Title: VC_1084, Histidine kinase, Vibrio cholerae

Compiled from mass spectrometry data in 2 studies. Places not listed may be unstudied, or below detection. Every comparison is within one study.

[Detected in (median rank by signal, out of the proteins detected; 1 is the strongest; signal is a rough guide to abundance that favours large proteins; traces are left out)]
  cultured cells — rank 1300 of 2200 (1 study)

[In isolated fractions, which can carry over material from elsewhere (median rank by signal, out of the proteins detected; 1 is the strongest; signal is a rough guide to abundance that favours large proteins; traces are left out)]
  cultured cells, membranes — rank 450 of 1700 (1 study)

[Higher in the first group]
  rpoN knockout vs wild type — Vibrio cholerae cells — 2× (n=4)
  luxO knockout vs wild type — Vibrio cholerae cells — 1.5× (n=4)
  hapR complemented vs parent strain — Vibrio cholerae N16961 cells — 1.8× (n=4)

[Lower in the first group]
  luxO and hapR double knockout vs luxO knockout — Vibrio cholerae cells — 1.9× (n=4)